Title: Plasmodium falciparum PF3D7_0921800, Ribosome production factor 1, putative

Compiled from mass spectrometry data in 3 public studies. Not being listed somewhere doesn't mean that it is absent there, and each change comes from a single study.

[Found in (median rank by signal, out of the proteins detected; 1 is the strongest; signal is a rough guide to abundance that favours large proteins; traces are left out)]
gametocytes; rank 1100 of 4300 (1 study)
asexual blood stage (Plasmodium falciparum with Homo sapiens); rank 1900 of 5900 (1 study)
cultured cells; rank 1900 of 3800 (2 studies, 1200 to 2500)

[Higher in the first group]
Plasmodium falciparum parasites in cultured human red blood cells, whole cell lysate; GID2 knockout vs wild type: 1.7x (n=5)